Homo sapiens PITPNA, Phosphatidylinositol transfer protein alpha isoform (entries 1 to 286 of 860)

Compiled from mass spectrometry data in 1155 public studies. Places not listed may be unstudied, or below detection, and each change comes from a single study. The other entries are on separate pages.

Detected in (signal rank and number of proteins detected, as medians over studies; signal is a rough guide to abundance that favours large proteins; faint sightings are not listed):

iPSC-derived retinal pigment epithelium [#310 of 7600 (1 study)]
2-cell embryo [#430 of 6100 (1 study)]
differentiated neural progenitor cells [#480 of 5900 (1 study)]
T-ALL cells [#550 of 7500 (1 study)]
retinal pigment epithelium [#550 of 7100 (1 study)]
germinal vesicle oocytes [#510 of 6000 (1 study)]
neuroblastoma cells [#220 of 800 (1 study)]
stratum corneum [#470 of 3500 (1 study)]
blastocyst [#620 of 5800 (1 study)]
iPSC-derived dopaminergic neurons [#790 of 8800 (1 study)]
mesangial cells [#720 of 6800 (1 study)]
hippocampal graft (Homo sapiens with Mus musculus) [#770 of 7600 (1 study)]
iPSC-derived neuronal cells [#780 of 7600 (1 study)]
nasal epithelium ALI culture [#590 of 4300 (1 study)]
nasal epithelium ALI culture (Homo sapiens with Severe acute respiratory syndrome coronavirus 2) [#610 of 4300 (1 study)]
tumor [#740 of 6200 (1 study)]
amygdala [#390 of 1700 (1 study)]
prostate cancer organoids [#820 of 7100 (1 study)]
MRC-5 cells (Homo sapiens with Simian adenovirus Y25 with Severe acute respiratory syndrome coronavirus 2) [#800 of 5900 (1 study)]
iPSC-derived cortical neurons [#790 of 5500 (2 studies, 500 to 1100)]
hESC-derived organoids [#950 of 7200 (1 study)]
VCaP cells [#890 of 6300 (2 studies, 700 to 1100)]
LGG275 astrocytoma cells [#830 of 5300 (1 study)]
oocytes [#500 of 1900 (1 study)]
KM12C cells [#940 of 6800 (1 study)]
fibroblasts (Homo sapiens with Murine respirovirus) [#980 of 7300 (1 study)]
iPSC-derived astrocytes (Homo sapiens with JC polyomavirus) [#1000 of 7600 (1 study)]
midbrain organoids [#770 of 4400 (2 studies, 740 to 800)]
olfactory bulb [#640 of 3000 (2 studies, 530 to 760)]
cerebral cortex [#880 of 5500 (5 studies, 500 to 1300)]
COR-L24 cells [#1100 of 8500 (1 study)]
dorsolateral prefrontal cortex [#640 of 2800 (1 study)]
interventricular septum [#890 of 5400 (1 study)]
pancreatic neuroendocrine neoplasm [#1000 of 7000 (1 study)]
red blood cells [#300 of 620 (6 studies, 94 to 370)]
BLM cells [#1100 of 7700 (1 study)]
microglia [#1000 of 7200 (1 study)]
KM12SM cells [#1000 of 6700 (1 study)]
iPSC-derived midbrain dopaminergic neurons [#1000 of 6800 (2 studies, 730 to 1300)]
brainstem [#800 of 4000 (1 study)]
KM12L4a cells [#950 of 5600 (1 study)]
pleura [#940 of 5500 (1 study)]
BT-549 cells [#980 of 5900 (4 studies, 720 to 1300)]
cardiac endothelial cells [#1200 of 8400 (1 study)]
brain [#880 of 4700 (5 studies, 440 to 1800)]
double-positive cells [#1000 of 5800 (1 study)]
SK-N-SH cells (Homo sapiens with Severe acute respiratory syndrome coronavirus 2) [#900 of 4600 (1 study)]
SW480 cells [#1100 of 6900 (7 studies, 640 to 4000)]
coronary artery endothelial cells [#920 of 4700 (3 studies, 760 to 2400)]
prefrontal cortex [#540 of 1600 (3 studies, 420 to 600)]
synovial membrane [#1100 of 7000 (1 study)]
NCI-H1568 cells [#1100 of 7200 (1 study)]
testis [#1000 of 5700 (1 study)]
skin organoid epidermis [#1100 of 7100 (1 study)]
kidney endothelial cells [#1300 of 8500 (1 study)]
neurons [#1000 of 5800 (1 study)]
pancreatic tumor [#1200 of 7600 (3 studies, 1000 to 1600)]
cerebellum [#870 of 3700 (5 studies, 440 to 1100)]
reticulocytes [#490 of 1200 (1 study)]
blood outgrowth endothelial cells [#1300 of 8300 (1 study)]
MEL202 R625G-DEG cells [#1300 of 7900 (1 study)]
WM239A cells [#1200 of 7200 (1 study)]
meningioma [#670 of 2100 (1 study)]
pancreatic β-like cell spheroids [#700 of 2400 (1 study)]
lung endothelial cells [#1300 of 8500 (1 study)]
iPSC-derived neural cells [#1300 of 8300 (1 study)]
glioblastoma tumor [#820 of 3100 (1 study)]
foreskin fibroblasts [#1000 of 4900 (2 studies, 660 to 1400)]
143B cells [#990 of 4500 (1 study)]
OVCAR-8 cells [#1100 of 6000 (3 studies, 1000 to 2000)]
OKF6/TERT1 cells [#960 of 4100 (1 study)]
adipose tissue mast cells [#810 of 3000 (1 study)]
LNCaP AI cells [#1200 of 6700 (1 study)]
frontal cortex [#890 of 3500 (6 studies, 200 to 1400)]
infected red blood cells (Plasmodium falciparum with Homo sapiens) [#650 of 1900 (1 study)]
HUVEC [#1200 of 6300 (6 studies, 770 to 2500)]
synovial fibroblasts [#1200 of 6000 (1 study)]
liver endothelial cells [#1400 of 8400 (1 study)]
OCI-Ly1 cells [#1300 of 7900 (1 study)]
H1792 cells [#820 of 2900 (1 study)]
white matter [#770 of 2600 (5 studies, 520 to 990)]
HEK293T cells (Homo sapiens with Severe acute respiratory syndrome coronavirus 2) [#1100 of 5200 (1 study)]
CHME3 cells [#940 of 3800 (1 study)]
bone marrow reticulocytes [#640 of 1700 (1 study)]
cortical organoids [#1100 of 4900 (4 studies, 530 to 2000)]
kidney tubular epithelial cells [#1500 of 9200 (1 study)]
brain endothelial cells [#1400 of 8500 (1 study)]
aortic endothelial cells [#1200 of 6100 (2 studies, 970 to 1500)]
thoracic aorta [#1300 of 6800 (1 study)]
umbilical vein endothelial cells [#1200 of 5600 (4 studies, 970 to 2700)]
low-grade serous ovarian carcinoma cell lines [#1200 of 5500 (1 study)]
articular chondrocytes [#1400 of 7200 (1 study)]
brain organoids (Homo sapiens with Oropouche virus) [#1200 of 5200 (1 study)]
esophagus [#840 of 2800 (4 studies, 670 to 1000)]
occipital cortex [#990 of 3800 (1 study)]
osteoblasts [#1400 of 7100 (1 study)]
prostate [#820 of 2500 (3 studies, 800 to 2600)]
mesenchymal stem cells [#1300 of 6300 (3 studies, 1200 to 2400)]
hippocampus [#1100 of 4100 (4 studies, 420 to 2500)]
parietal cortex [#1000 of 3700 (1 study)]
iPSC-derived microglia [#1100 of 4800 (4 studies, 460 to 1400)]
monocyte-derived mature dendritic cells [#1000 of 3900 (1 study)]
LPS141 cells [#1400 of 6600 (1 study)]
HK-2 cells (Homo sapiens with Severe acute respiratory syndrome coronavirus 2) [#1100 of 4300 (1 study)]
macrophages [#1000 of 3900 (1 study)]
lentoid bodies [#1600 of 8700 (1 study)]
intermediate monocytes [#1100 of 4100 (1 study)]
SK-MEL-147 cells [#1500 of 8000 (1 study)]
blood [#800 of 2200 (2 studies, 430 to 1200)]
A549 cells (Homo sapiens with Influenza B virus) [#1200 of 5300 (1 study)]
memory T cells [#1300 of 5500 (1 study)]
skin mast cells [#930 of 2900 (1 study)]
prostate cancer cells [#1700 of 9600 (1 study)]
pancreatic stellate cells [#890 of 2600 (2 studies, 540 to 1200)]
luminal progenitor cells [#1300 of 5800 (1 study)]
head and neck squamous cell carcinoma tumor [#1700 of 9200 (1 study)]
endothelial colony forming cells [#1600 of 8300 (1 study)]
substantia nigra [#1200 of 5000 (2 studies, 1100 to 1400)]
U-87 MG cells [#1600 of 7900 (2 studies, 1500 to 1600)]
temporal lobe [#1100 of 3800 (1 study)]
bronchial epithelial cells (Homo sapiens with Severe acute respiratory syndrome coronavirus 2) [#1300 of 5400 (1 study)]
pancreatic duct-like organoids [#1300 of 5200 (2 studies, 1200 to 1300)]
tear fluid [#920 of 2700 (6 studies, 320 to 1500)]
induced neurons [#1400 of 5900 (5 studies, 1000 to 2200)]
monocyte-derived mature dendritic cells (Homo sapiens with Human alphaherpesvirus 1) [#1100 of 3900 (1 study)]
dentate gyrus [#1200 of 4900 (1 study)]
A549 cells (Homo sapiens with Influenza A virus) [#1500 of 7100 (4 studies, 1200 to 4300)]
kidney tubulointerstitium [#1500 of 6800 (1 study)]
MRC-5 cells [#1200 of 4700 (2 studies, 760 to 1700)]
neural stem cells [#1600 of 8400 (2 studies, 1300 to 1900)]
monocyte-derived mature dendritic cells (Homo sapiens with Human alphaherpesvirus 2) [#1100 of 3900 (1 study)]
dermal interstitial fluid [#650 of 1300 (1 study)]
Hs68 cells [#610 of 1200 (1 study)]
cerebral organoids [#1400 of 5700 (8 studies, middle half 1100 to 1600)]
ARPE-19 cells [#1500 of 6600 (2 studies, 1300 to 1600)]
MCF7 and T47D cells [#1600 of 7400 (1 study)]
anterior lens capsule [#1400 of 5500 (1 study)]
OECM-1 cells [#1500 of 6700 (1 study)]
glioblastoma cells [#1500 of 6400 (5 studies, 790 to 1900)]
cerebellar cortex [#710 of 1500 (1 study)]
bronchial epithelial cells (Homo sapiens with Severe acute respiratory syndrome-related coronavirus) [#1400 of 5400 (1 study)]
cervical squamous cell carcinoma cells [#1500 of 6300 (1 study)]
HFFF-TERT fibroblasts (Homo sapiens with Human betaherpesvirus 5) [#1600 of 7000 (2 studies, 910 to 2200)]
bone marrow mesenchymal stromal cells [#1400 of 5800 (1 study)]
Merkel cell carcinoma xenograft tumor (Homo sapiens with Mus musculus) [#1900 of 11000 (1 study)]
NCI-H1975 cells [#1400 of 5500 (2 studies, 820 to 1900)]
telencephalic organoids [#1400 of 5900 (1 study)]
epidermis of skin equivalent [#1100 of 3700 (1 study)]
PNT1A cells [#1400 of 5300 (1 study)]
naive T cells [#1400 of 5400 (1 study)]
medulloblastoma tumor [#1700 of 8300 (1 study)]
prostate tumor xenograft [#730 of 1500 (1 study)]
A549 cells (Homo sapiens with Simian adenovirus Y25 with Severe acute respiratory syndrome coronavirus 2) [#1500 of 6400 (1 study)]
peripheral blood mononuclear cells [#1500 of 6100 (4 studies, 1400 to 3400)]
endothelial cells [#1200 of 4300 (1 study)]
mature monocyte-derived dendritic cells [#1200 of 3800 (1 study)]
cultured adipocytes [#1500 of 6000 (1 study)]
ileum [#1100 of 3500 (1 study)]
bronchoalveolar lavage fluid [#1100 of 3200 (2 studies, 640 to 1500)]
IMR-90 cells [#1600 of 7500 (1 study)]
HFFF2 cells [#1600 of 6700 (1 study)]
cartilage chondrocytes [#1100 of 3100 (1 study)]
SEM cells [#1700 of 8100 (1 study)]
A-498 cells [#1400 of 5300 (2 studies, 970 to 1800)]
OCI-AML3 cells [#1200 of 4100 (3 studies, 570 to 2500)]
fibroblasts (Homo sapiens with human cytomegalovirus) [#1600 of 6600 (1 study)]
embryoid bodies [#1600 of 7200 (1 study)]
Caco-2 cells (Homo sapiens with Severe acute respiratory syndrome coronavirus 2) [#1400 of 5100 (4 studies, 1200 to 2100)]
tumor interstitial fluid [#920 of 2200 (1 study)]
monocyte-derived macrophages [#1400 of 5000 (8 studies, middle half 1000 to 1600)]
iPSC-derived midbrain progenitor cells [#1600 of 6700 (1 study)]
giant cell tumor of bone cells [#1600 of 7000 (1 study)]
dental pulp stem cells [#1300 of 4400 (1 study)]
entorhinal cortex [#1400 of 4800 (1 study)]
mammary epithelial and breast cancer cell lines [#1300 of 4300 (1 study)]
HCCLM3 cells [#1500 of 5800 (1 study)]
sperm [#1300 of 4000 (7 studies, 610 to 2800)]
medulla oblongata [#1100 of 2900 (1 study)]
SW1990 cells [#1700 of 7000 (1 study)]
CD34+ hematopoietic stem/progenitor cells [#1700 of 7000 (1 study)]
SNU-C5 cells (Homo sapiens with Escherichia coli) [#1900 of 9100 (1 study)]
pheochromocytoma cells [#1200 of 3600 (1 study)]
NCH82 cells [#1000 of 2600 (1 study)]
LNCaP cells [#1500 of 6000 (7 studies, 960 to 2600)]
Jurkat cells [#1600 of 6200 (17 studies, middle half 1400 to 2000)]
circulating osteoprogenitor cells [#1100 of 2900 (1 study)]
liver sinusoidal endothelial cells [#1700 of 6800 (1 study)]
mature monocyte-derived dendritic cells (Homo sapiens with human herpesvirus 2) [#1200 of 3800 (1 study)]
SiHa cells (Homo sapiens with Human papillomavirus type 16) [#1300 of 3900 (1 study)]
HGEK-16 gingival keratinocytes (Homo sapiens with Aggregatibacter aphrophilus with Aggregatibacter actinomycetemcomitans) [#1200 of 3300 (1 study)]
perirhinal cortex [#1400 of 4900 (1 study)]
BT-20 cells [#1600 of 6000 (2 studies, 1500 to 1600)]
breast [#1500 of 5900 (3 studies, 1300 to 2600)]
endometrium [#1300 of 4000 (1 study)]
RERF-LC-KJ cells [#1200 of 3300 (1 study)]
A549-hACE2 cells (Homo sapiens with Severe acute respiratory syndrome coronavirus 2) [#1700 of 6700 (1 study)]
SaOS-2 cells [#1700 of 7000 (1 study)]
temporal cortex [#1400 of 4800 (2 studies, 820 to 2000)]
placenta barrier model [#1700 of 7000 (1 study)]
SW620 cells [#1700 of 6700 (4 studies, 900 to 2400)]
22Rv1 cells [#1500 of 5100 (8 studies, middle half 980 to 2000)]
Huh7 xenograft tumor (Homo sapiens with Mus musculus) [#1400 of 4400 (1 study)]
A673 cells [#1600 of 5900 (2 studies, 1400 to 1700)]
DAOY cells [#1600 of 5900 (2 studies, 960 to 2200)]
HFFF2 cells (Homo sapiens with Human betaherpesvirus 5) [#1700 of 6800 (1 study)]
upper respiratory tract swabs (Homo sapiens with Severe acute respiratory syndrome coronavirus 2) [#710 of 1200 (1 study)]
A549 cells (Homo sapiens with Severe acute respiratory syndrome coronavirus 2) [#1300 of 4100 (4 studies, 440 to 1500)]
pluripotent stem cell-derived neurons [#1300 of 4100 (1 study)]
HGEK-16 gingival keratinocytes (Homo sapiens with Aggregatibacter actinomycetemcomitans) [#1200 of 3300 (1 study)]
lung [#1500 of 5300 (6 studies, 1100 to 2400)]
dermal lymphatic endothelial cells [#1400 of 4600 (1 study)]
lung tumor [#1600 of 5700 (4 studies, 1300 to 3800)]
HGEK-16 gingival keratinocytes (Homo sapiens with Aggregatibacter aphrophilus) [#1200 of 3300 (1 study)]
bone marrow stromal cells [#820 of 1600 (1 study)]
OE19 cells [#1200 of 3200 (1 study)]
placenta [#940 of 2100 (2 studies, 880 to 1000)]
sensorimotor cortex [#1200 of 3200 (1 study)]
colorectal cancer organoids [#1700 of 6200 (3 studies, 970 to 2100)]
teratoma [#1200 of 3400 (1 study)]
JJN-3 cells [#1900 of 8400 (1 study)]
AC16 cells (Homo sapiens with Severe acute respiratory syndrome coronavirus 2) [#1400 of 4400 (1 study)]
mature monocyte-derived dendritic cells (Homo sapiens with human herpesvirus 1) [#1300 of 3800 (1 study)]
iPSC-derived neurons [#1700 of 6800 (6 studies, 1200 to 3100)]
SNU-C5 cells [#1900 of 8000 (1 study)]
CD4+CCR6+ T cells [#1500 of 5000 (1 study)]
limbal epithelial stem cells [#1400 of 4100 (1 study)]
UM-UC-3 cells [#1500 of 5200 (1 study)]
T24 cells [#1900 of 7700 (2 studies, 1300 to 2400)]
skin [#1200 of 3400 (9 studies, middle half 1200 to 1600)]
A431 cells [#1900 of 7900 (3 studies, 1800 to 5300)]
A549-hACE2 cells [#1800 of 6700 (1 study)]
right atrium [#1600 of 5200 (2 studies, 1300 to 1800)]
blood neutrophils [#1300 of 3800 (7 studies, 780 to 2100)]
melanoma [#1800 of 7300 (3 studies, 1800 to 2700)]
SNU-387 cells [#1700 of 6300 (2 studies, 1100 to 2400)]
internal thoracic artery endothelial cells [#1200 of 3000 (1 study)]
U251 cells [#1600 of 5400 (3 studies, 1200 to 1700)]
middle temporal gyrus [#1200 of 3200 (1 study)]
PANC-1 and stellate cell co-culture [#1000 of 2200 (1 study)]
HFFF-TERT fibroblasts (Homo sapiens with human cytomegalovirus) [#1700 of 5800 (1 study)]
Ewing sarcoma cells [#1900 of 7300 (1 study)]
293T cells [#1600 of 5400 (2 studies, 1200 to 2000)]
HaCaT cells [#1500 of 4900 (6 studies, 940 to 1900)]
jejunal enterocytes [#1700 of 6200 (1 study)]
neural progenitor cells [#1800 of 6500 (4 studies, 740 to 2900)]
293T cells (Homo sapiens with Severe acute respiratory syndrome coronavirus 2) [#1900 of 7600 (1 study)]
MCF7-TR cells [#1200 of 3100 (1 study)]
iPSC-derived myoblasts [#1700 of 5700 (1 study)]
TT cells [#2000 of 8100 (1 study)]
HUVEC-CS cells [#1700 of 5900 (1 study)]
cultured cancer cells [#2000 of 8300 (1 study)]
HFFF-TERT fibroblasts [#1800 of 6900 (2 studies, 1500 to 2200)]
HT-1080 cells [#1600 of 5000 (5 studies, 1500 to 3800)]
TEX cells [#1800 of 6800 (1 study)]
myotubes [#1300 of 3500 (2 studies, 1200 to 1500)]
HFFF-TERT fibroblasts (Homo sapiens with Vaccinia virus) [#1900 of 6900 (2 studies, 1500 to 2300)]
skin tumor [#1800 of 6500 (1 study)]
RD cells (Homo sapiens with Enterovirus A71) [#1100 of 2600 (1 study)]
triple-negative breast cancer cells [#1100 of 2300 (1 study)]
ovarian tumor [#1900 of 7300 (3 studies, 1200 to 1900)]
surgical drain fluid [#920 of 1700 (1 study)]
Flp-In 293 cells [#2000 of 7700 (1 study)]
trophectoderm stem cells [#1200 of 3000 (1 study)]
paraganglioma [#1300 of 3500 (1 study)]
intestinal organoid monolayers (Homo sapiens with microbial community) [#1800 of 6300 (1 study)]
GAMG cells [#1900 of 7000 (2 studies, 1700 to 2100)]
AsPC-1 cells [#1700 of 5300 (2 studies, 1400 to 1900)]
osteosarcoma cells [#1900 of 7100 (1 study)]
Caco-2 cells [#1600 of 4900 (6 studies, 1100 to 2000)]
LM2 cells [#2000 of 7400 (1 study)]
subcutaneous adipose tissue [#1400 of 3900 (3 studies, 1200 to 3400)]
skeletal muscle fibers [#1300 of 3200 (1 study)]
SQ20B cells [#1300 of 3200 (1 study)]
HaCaT cells (Homo sapiens with Human alphaherpesvirus 1) [#1700 of 5800 (1 study)]
HLE-B3 cells [#1600 of 4600 (1 study)]
esophageal epithelium [#1100 of 2500 (1 study)]
LX-2 cells [#2000 of 7300 (2 studies, 1800 to 2200)]
pancreatic stroma [#1700 of 5300 (1 study)]
A375 cells [#1800 of 5900 (14 studies, middle half 1300 to 2200)]
ventricular zone [#1200 of 2600 (1 study)]
gingiva [#880 of 1400 (1 study)]
CD8+ T cell clones [#1200 of 2800 (1 study)]
NALM-6 cells [#2100 of 8100 (1 study)]
HGEK-16 gingival keratinocytes [#1300 of 3100 (1 study)]
NB1 cells [#2100 of 8300 (2 studies, 1400 to 2800)]
high-grade glioma [#1400 of 3500 (2 studies, 1300 to 1400)]